Oryza sativa Os12g0564400 protein (LOC_Os12g37710)

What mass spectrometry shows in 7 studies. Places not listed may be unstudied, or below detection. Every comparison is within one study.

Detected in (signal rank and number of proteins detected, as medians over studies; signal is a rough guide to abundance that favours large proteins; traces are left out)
- leaf (Oryza sativa with Magnaporthe oryzae): no. 500 of 2300 (1 study)
- leaf: no. 770 of 4500 (4 studies, 460 to 3900)
- leaf (Oryza sativa with Schizotetranychus oryzae): no. 320 of 510 (1 study)
- shoot: no. 1300 of 4300 (1 study)
- shoot (Oryza sativa with Rhizoctonia solani): no. 1500 of 4300 (1 study)
- seedling: no. 2000 of 4200 (1 study)